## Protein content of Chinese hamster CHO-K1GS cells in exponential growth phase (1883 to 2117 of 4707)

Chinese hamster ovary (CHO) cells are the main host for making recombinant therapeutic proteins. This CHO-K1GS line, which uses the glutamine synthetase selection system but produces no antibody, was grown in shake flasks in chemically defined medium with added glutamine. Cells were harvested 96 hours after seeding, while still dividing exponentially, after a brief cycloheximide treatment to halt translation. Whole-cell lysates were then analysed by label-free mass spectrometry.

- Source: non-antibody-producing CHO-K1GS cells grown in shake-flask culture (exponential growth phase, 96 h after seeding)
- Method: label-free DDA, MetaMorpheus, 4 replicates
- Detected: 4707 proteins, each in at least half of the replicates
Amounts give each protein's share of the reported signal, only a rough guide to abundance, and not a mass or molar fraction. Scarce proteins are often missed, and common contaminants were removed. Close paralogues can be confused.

1883. I79_015996 (Serine/threonine-protein phosphatase 2A 55 kDa regulatory subunit B); 96 ppm
1884. I79_015935 (SWI/SNF-related matrix-associated actin-dependent regulator of chromatin subfamily B member 1); 96 ppm
1885. I79_012206 (Microtubule-actin cross-linking factor 1, isoform 4); 96 ppm
1886. Spata5 (ATPase family protein 2 homolog isoform X1); 96 ppm
1887. Slc44a2 (Choline transporter-like protein); 96 ppm
1888. I79_017657 (Sulfatase-modifying factor 2); 96 ppm
1889. Tmem109 (Transmembrane protein 109); 96 ppm
1890. Stub1 (RING-type E3 ubiquitin transferase); 96 ppm
1891. I79_006839 (GDP-fucose protein O-fucosyltransferase 2); 96 ppm
1892. Cdipt (CDP-diacylglycerol--inositol 3-phosphatidyltransferase); 96 ppm
1893. Rbbp5 (RB binding protein 5, histone lysine methyltransferase complex subunit); 96 ppm
1894. Pum2 (Pumilio RNA binding family member 2); 96 ppm
1895. I79_023219 (Splicing factor, arginine/serine-rich 19); 96 ppm
1896. I79_016952 (Nicotinamide phosphoribosyltransferase); 95 ppm
1897. I79_006726 (Protein quaking); 95 ppm
1898. I79_017821 (Translation initiation factor eIF2B subunit epsilon); 95 ppm
1899. Cwc27 (Spliceosome-associated protein CWC27 homolog); 95 ppm
1900. I79_006766 (Importin subunit alpha); 95 ppm
1901. I79_019033 (Coatomer subunit zeta); 95 ppm
1902. I79_009516 (Synaptosomal-associated protein 29); 95 ppm
1903. I79_010433 (Lysophosphatidylcholine acyltransferase 4); 95 ppm
1904. I79_003078 (phenylalanine--tRNA ligase); 95 ppm
1905. I79_024950 (Collagen alpha-1(III) chain); 95 ppm
1906. I79_012577 (Heterogeneous nuclear ribonucleoprotein H); 95 ppm
1907. I79_004546 (BolA-like protein 1); 94 ppm
1908. Zhx2 (Zinc fingers and homeoboxes 2); 94 ppm
1909. Cd9 (CD9 antigen); 94 ppm
1910. I79_011104 (C-terminal-binding protein 1); 94 ppm
1911. Nutf2 (Nuclear transport factor 2); 94 ppm
1912. I79_000331 (Small ribosomal subunit protein mS25); 94 ppm
1913. H6pd (GDH/6PGL endoplasmic bifunctional protein); 94 ppm
1914. I79_026069 (60S ribosomal protein L18a); 94 ppm
1915. Smim26 (Small integral membrane protein 26); 93 ppm
1916. I79_012322 (methylmalonate-semialdehyde dehydrogenase (CoA acylating)); 93 ppm
1917. I79_004244 (protein-tyrosine-phosphatase); 93 ppm
1918. LOC100773172 (Mitochondrial nucleoid factor 1); 93 ppm
1919. Ehd3 (EH domain containing 3); 93 ppm
1920. I79_015311 (ATP-binding cassette sub-family B member 6, mitochondrial); 93 ppm
1921. Mvd (Diphosphomevalonate decarboxylase); 93 ppm
1922. I79_018531 (Signal transducing adapter molecule 2); 93 ppm
1923. Cwc15 (Spliceosome-associated protein CWC15 homolog); 93 ppm
1924. I79_021967 (Clathrin light chain); 92 ppm
1925. Cd2bp2 (CD2 antigen cytoplasmic tail-binding protein 2); 92 ppm
1926. I79_017261 (KTEL motif-containing protein 1); 92 ppm
1927. I79_004830 (Importin-9); 92 ppm
1928. I79_008929 (Cyclin G-associated kinase); 92 ppm
1929. Ascc3 (Activating signal cointegrator 1 complex subunit 3); 92 ppm
1930. I79_017129 (TRAF family member-associated NF-kappa-B activator); 92 ppm
1931. I79_010924 (Reticulon-4); 92 ppm
1932. Erlec1 (Endoplasmic reticulum lectin); 92 ppm
1933. Mrpl48 (39S ribosomal protein L48, mitochondrial); 92 ppm
1934. I79_014859 (Trimethyllysine dioxygenase, mitochondrial); 92 ppm
1935. I79_010243 (Peroxisomal multifunctional enzyme type 2); 92 ppm
1936. I79_019365 ([Pyruvate dehydrogenase [acetyl-transferring]]-phosphatase 2, mitochondrial); 92 ppm
1937. Edc3 (Enhancer of mRNA-decapping protein 3); 91 ppm
1938. I79_015549 (60S ribosomal protein L7); 91 ppm
1939. I79_015758 (Protein dopey-2); 91 ppm
1940. Mrps21 (28S ribosomal protein S21); 91 ppm
1941. I79_021144 (Canalicular multispecific organic anion transporter 1); 91 ppm
1942. Pomgnt2 (Protein O-linked-mannose beta-1,4-N-acetylglucosaminyltransferase 2); 91 ppm
1943. I79_015852 (Malonyl CoA-acyl carrier protein transacylase, mitochondrial); 91 ppm
1944. Sec11a (Signal peptidase complex catalytic subunit SEC11); 91 ppm
1945. I79_022214 (Cleavage and polyadenylation specificity factor subunit 7); 91 ppm
1946. Ube4a (Ubiquitin conjugation factor E4); 91 ppm
1947. Src (Tyrosine-protein kinase); 91 ppm
1948. I79_014229 (Mitochondrial import inner membrane translocase subunit TIM14); 91 ppm
1949. Xpot (Exportin-T); 91 ppm
1950. I79_003195 (Phosphoglucomutase-1); 90 ppm
1951. I79_008968 (Putative transcription factor PML); 90 ppm
1952. I79_012514 (Protein NipSnap-like 1); 90 ppm
1953. Emc8 (ER membrane protein complex subunit 8); 90 ppm
1954. Coro7 (Coronin); 90 ppm
1955. I79_017867 (Prolyl endopeptidase); 90 ppm
1956. I79_007374 (Titin); 90 ppm
1957. Dars2 (Aspartate--tRNA ligase, mitochondrial isoform X1); 90 ppm
1958. I79_013072 (Cold shock domain-containing protein E1); 90 ppm
1959. I79_023913 (Synaptophysin-like protein 1); 90 ppm
1960. Rtn4ip1 (Reticulon-4-interacting protein 1); 90 ppm
1961. I79_023431 (Polypyrimidine tract-binding protein 1); 90 ppm
1962. I79_010041 (Transcription elongation regulator 1); 90 ppm
1963. Gadd45gip1 (Large ribosomal subunit protein mL64); 90 ppm
1964. I79_023377 (HECT-type E3 ubiquitin transferase); 89 ppm
1965. I79_005323 (dTMP kinase); 89 ppm
1966. I79_010850 (RING finger protein 103); 89 ppm
1967. I79_014330 (RING finger protein unkempt-like); 89 ppm, detected in 3 of 4
1968. I79_019619 (Dehydrogenase/reductase SDR family member 13); 89 ppm
1969. Rap2b (Ras-related protein Rap-2); 89 ppm
1970. I79_023763 (Cysteine--tRNA ligase, cytoplasmic); 89 ppm
1971. Anapc7 (Anaphase-promoting complex subunit 7); 89 ppm
1972. I79_024883 (Calpain-1 catalytic subunit); 89 ppm
1973. I79_004682 (non-specific serine/threonine protein kinase); 89 ppm
1974. I79_005614 (HEAT repeat-containing protein 3); 89 ppm
1975. Pacsin3 (Protein kinase C and casein kinase II substrate protein 3); 89 ppm
1976. I79_011685 (Ubiquitin-conjugating enzyme E2 C); 89 ppm
1977. Cers2 (Ceramide synthase 2); 89 ppm
1978. H671_2g6290 (Aflatoxin B1 aldehyde reductase member 2); 89 ppm
1979. Eif2b4 (Translation initiation factor eIF2B subunit delta); 88 ppm
1980. I79_019313 (DNA polymerase); 88 ppm
1981. I79_009197 (Paralemmin-1); 88 ppm
1982. I79_021637 (Vacuolar protein sorting-associated protein 13A); 88 ppm
1983. I79_000386 (Heterogeneous nuclear ribonucleoprotein A3-like 1); 88 ppm
1984. I79_002538 (Dystrobrevin); 88 ppm
1985. I79_006794 (Protein kinase C-binding protein 1); 88 ppm
1986. Os9 (Endoplasmic reticulum lectin); 88 ppm
1987. Lamtor2 (Late endosomal/lysosomal adaptor, MAPK and MTOR activator 2); 88 ppm
1988. Rnf40 (E3 ubiquitin protein ligase); 88 ppm
1989. I79_013678 (Cytokine-like nuclear factor N-PAC); 88 ppm
1990. I79_011072 (PCI domain-containing protein 2); 88 ppm
1991. I79_017774 (CCR4-NOT transcription complex subunit 1); 88 ppm
1992. I79_012483 (P-type Cu(+) transporter); 88 ppm
1993. Dbnl (Drebrin like); 88 ppm
1994. Rap1b (small monomeric GTPase); 87 ppm
1995. I79_019623 (GTP-binding protein era-like); 87 ppm
1996. I79_024822 (Pachytene checkpoint protein 2 homolog); 87 ppm
1997. I79_003794 (Calpain-3); 87 ppm
1998. I79_005539 (Ferrochelatase); 87 ppm
1999. I79_023202 (Endothelial differentiation-related factor 1); 87 ppm
2000. Arhgef2 (Rho guanine nucleotide exchange factor 2); 87 ppm
2001. Rrm1 (Ribonucleoside-diphosphate reductase); 87 ppm
2002. Tax1bp1 (Tax1-binding protein 1 isoform X1); 87 ppm
2003. I79_002799 (Mitochondrial 2-oxoglutarate/malate carrier protein); 87 ppm
2004. Btf3l4 (Transcription factor BTF3); 87 ppm
2005. I79_018534 (Cdc42 effector protein 1); 87 ppm
2006. I79_004978 (NADH dehydrogenase [ubiquinone] 1 beta subcomplex subunit 11, mitochondrial); 87 ppm
2007. I79_004008 (ASH2 like histone lysine methyltransferase complex subunit); 86 ppm
2008. Tex264 (Testis expressed 264, ER-phagy receptor); 86 ppm
2009. Dstn (Destrin); 86 ppm
2010. I79_018237 (F-box-like/WD repeat-containing protein TBL1X); 86 ppm
2011. I79_000115 (Ras GTPase-activating protein-binding protein 1); 86 ppm
2012. Cul1 (Cullin-1); 86 ppm
2013. Fosl1 (FOS like 1, AP-1 transcription factor subunit); 86 ppm
2014. Mrpl28 (Large ribosomal subunit protein bL28m); 86 ppm
2015. I79_018588 (Outer mitochondrial transmembrane helix translocase); 86 ppm
2016. Fam234a (Family with sequence similarity 234 member A); 86 ppm
2017. I79_022343 (UDP-N-acetylglucosamine--peptide N-acetylglucosaminyltransferase 110 kDa subunit); 86 ppm
2018. Chaf1a (Chromatin assembly factor 1 subunit A); 86 ppm
2019. I79_009888 (RNA helicase); 86 ppm
2020. Urb2 (URB2 ribosome biogenesis homolog); 86 ppm
2021. I79_023897 (39S ribosomal protein L43, mitochondrial); 86 ppm
2022. I79_002163 (Poly(A)-specific ribonuclease PARN); 85 ppm
2023. I79_006660 (Glutathione peroxidase); 85 ppm
2024. I79_007719 (Splicing factor, arginine/serine-rich 11); 85 ppm
2025. Qdpr (Dihydropteridine reductase); 85 ppm
2026. I79_023374 (Adenosylhomocysteinase); 85 ppm
2027. I79_010221 (Protein dpy-19-like 1); 85 ppm
2028. I79_003879 (Core histone macro-H2A.1); 85 ppm
2029. I79_019419 (Protein-serine/threonine kinase); 85 ppm
2030. I79_002425 (COP9 signalosome complex subunit 1); 85 ppm
2031. I79_004213 (28S ribosomal protein S30, mitochondrial); 85 ppm
2032. I79_003849 (Amino acid transporter); 85 ppm
2033. Cops6 (COP9 signalosome complex subunit 6); 85 ppm
2034. I79_008488 (Heterogeneous nuclear ribonucleoprotein F); 85 ppm
2035. I79_009022 (Protein HIRA); 85 ppm
2036. I79_021990 (Elongation factor 1-gamma); 84 ppm
2037. I79_013647 (RNA 3'-terminal phosphate cyclase-like protein); 84 ppm
2038. I79_015757 (Chromatin assembly factor 1 subunit B); 84 ppm
2039. I79_008613 (NADH dehydrogenase [ubiquinone] 1 alpha subcomplex subunit 5); 84 ppm
2040. I79_011950 (Ribosome production factor 1); 84 ppm
2041. Sap30bp (SAP30-binding protein); 84 ppm
2042. I79_014918 (C-terminal-binding protein 2); 84 ppm
2043. Ociad2 (OCIA domain containing 2); 84 ppm
2044. LOC100755074 (Torsin-1A-interacting protein 2); 84 ppm
2045. I79_023064 (Estradiol 17-beta-dehydrogenase 11); 84 ppm
2046. I79_026115 (Vesicle-fusing ATPase); 84 ppm
2047. I79_015949 (Chitobiosyldiphosphodolichol beta-mannosyltransferase); 83 ppm
2048. Lrrc8c (Leucine rich repeat containing 8 VRAC subunit C); 83 ppm
2049. Fuca1 (Alpha-L-fucosidase); 83 ppm
2050. Wfs1 (Wolframin); 83 ppm
2051. Sdcbp (Syndecan binding protein); 83 ppm
2052. I79_008808 (non-specific serine/threonine protein kinase); 83 ppm
2053. I79_018830 (Histone-lysine N-methyltransferase); 83 ppm
2054. AGO2 (Protein argonaute-2); 83 ppm
2055. Mrps15 (Small ribosomal subunit protein uS15m); 83 ppm
2056. Utp11 (U3 small nucleolar RNA-associated protein 11); 83 ppm
2057. I79_003397 (Transmembrane 9 superfamily member); 82 ppm
2058. Dcps (m7GpppX diphosphatase); 82 ppm
2059. I79_017181 (Zinc finger protein 639); 82 ppm
2060. Acp2 (Lysosomal acid phosphatase); 82 ppm
2061. Gtf3c3 (General transcription factor 3C polypeptide 3); 82 ppm
2062. I79_023514 (Oxysterol-binding protein); 82 ppm
2063. I79_000638 (choline-phosphate cytidylyltransferase); 82 ppm
2064. I79_004054 (Exonuclease 3'-5' domain-containing protein 2); 82 ppm
2065. I79_021422 (Protein-S-isoprenylcysteine O-methyltransferase); 82 ppm
2066. I79_020020 (RE1-silencing transcription factor); 82 ppm
2067. Rhot2 (Mitochondrial Rho GTPase); 81 ppm
2068. I79_006939 (Anoctamin); 81 ppm
2069. I79_025961 (Squalene monooxygenase); 81 ppm
2070. I79_003632 (3'-5' exoribonuclease 1); 81 ppm
2071. Scaf11 (Protein SCAF11 isoform X1); 81 ppm
2072. I79_012655 (DNA-directed RNA polymerase I subunit RPA34); 81 ppm
2073. I79_003518 (Palmitoyl-protein thioesterase ABHD10, mitochondrial); 81 ppm
2074. I79_018763 (Liver carboxylesterase 4); 81 ppm
2075. I79_016182 (Sodium/hydrogen exchanger); 81 ppm
2076. I79_024270 (Mitochondrial fission factor); 81 ppm
2077. Rpl7l1 (60S ribosomal protein L7-like 1); 81 ppm
2078. I79_000180 (Myosin-Ie); 81 ppm
2079. I79_025811 (Squalene monooxygenase); 81 ppm
2080. Mif (Macrophage migration inhibitory factor); 81 ppm
2081. I79_011366 (Plasma membrane calcium-transporting ATPase 1); 81 ppm
2082. Ndufb7 (NADH dehydrogenase [ubiquinone] 1 beta subcomplex subunit 7); 81 ppm
2083. I79_013167 (Guanine nucleotide-binding protein-like 1); 81 ppm
2084. I79_011325 (Beta-2-syntrophin); 81 ppm
2085. I79_000417 (Ras GTPase-activating protein-binding protein 1); 80 ppm
2086. Dimt1 (rRNA adenine N(6)-methyltransferase); 80 ppm
2087. I79_007178 (Uncharacterized protein KIAA0319-like); 80 ppm
2088. I79_020929 (Glutamate-rich WD repeat-containing protein 1); 80 ppm
2089. I79_007146 (ER degradation-enhancing alpha-mannosidase-like 3); 80 ppm
2090. Ctcf (Transcriptional repressor CTCF); 80 ppm
2091. I79_015728 (Protein FAM136A); 80 ppm
2092. Tyms (Thymidylate synthase); 80 ppm
2093. I79_022581 (Selenoprotein F); 80 ppm
2094. Ddx55 (ATP-dependent RNA helicase); 80 ppm
2095. I79_013076 (E3 ubiquitin-protein ligase TRIM33); 79 ppm
2096. I79_007232 (Quinone oxidoreductase-like protein 2); 79 ppm
2097. I79_007111 (Polypeptide N-acetylgalactosaminyltransferase 1); 79 ppm
2098. Spg7 (Paraplegin); 79 ppm
2099. B4gat1 (Beta-1,4-glucuronyltransferase 1); 79 ppm
2100. I79_004127 (Metaxin-2); 79 ppm
2101. I79_005097 (Inositol-3-phosphate synthase 1); 79 ppm
2102. I79_012127 (Histidine triad nucleotide-binding protein 2); 79 ppm
2103. I79_016214 (Regulator of microtubule dynamics protein 3); 79 ppm
2104. I79_003878 (Histone H2A); 78 ppm
2105. Rnf2 (E3 ubiquitin-protein ligase RING2); 78 ppm
2106. Trabd (TraB domain containing); 78 ppm
2107. Chtop (Chromatin target of PRMT1); 78 ppm
2108. I79_009243 (Methyl-CpG-binding domain protein 3); 78 ppm
2109. I79_011220 (General transcription and DNA repair factor IIH helicase subunit XPB); 78 ppm
2110. I79_003561 (Eukaryotic translation initiation factor 3 subunit H); 78 ppm
2111. Tra2b (Transformer 2 beta homolog); 78 ppm
2112. I79_017629 (Chromobox protein-like 6); 78 ppm
2113. I79_019553 (BUD13 homolog); 78 ppm
2114. Mad2l1 (Mitotic arrest deficient 2 like 1); 78 ppm
2115. I79_007934 (Hematological and neurological expressed 1-like protein); 78 ppm
2116. Mcm3ap (80 kDa MCM3-associated protein); 78 ppm
2117. I79_014474 (Cyclic AMP-responsive element-binding protein 1); 78 ppm